**Tropomyosin 4a (tpm4a) in Danio rerio [Q7T3F0]**

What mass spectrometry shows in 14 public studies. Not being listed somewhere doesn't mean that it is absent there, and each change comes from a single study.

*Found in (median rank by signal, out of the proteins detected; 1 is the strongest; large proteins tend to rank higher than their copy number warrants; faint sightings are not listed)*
  larval trunk | no. 4 of 5700 (1 study)
  atrium | no. 10 of 5300 (1 study)
  ventricle | no. 12 of 5000 (1 study)
  heart atrium | no. 6 of 830 (1 study)
  heart | no. 16 of 1200 (1 study)
  heart ventricle | no. 11 of 440 (1 study)
  endothelial cells | no. 110 of 2000 (1 study)
  PAC2 cells | no. 310 of 6400 (1 study)
  testis | no. 220 of 1100 (1 study)
  eye | no. 390 of 1700 (2 studies)
  larva | no. 360 of 1300 (1 study)
  liver | no. 580 of 3000 (2 studies, 230 to 930)
  embryo | no. 740 of 1500 (1 study)
  sperm | no. 3100 of 4700 (1 study)

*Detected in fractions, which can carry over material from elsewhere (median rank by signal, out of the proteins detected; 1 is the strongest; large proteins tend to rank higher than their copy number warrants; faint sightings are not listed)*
  heart ventricle, half-decellularized extracellular matrix | no. 17 of 370 (1 study)
  heart ventricle, decellularized extracellular matrix | no. 19 of 360 (1 study)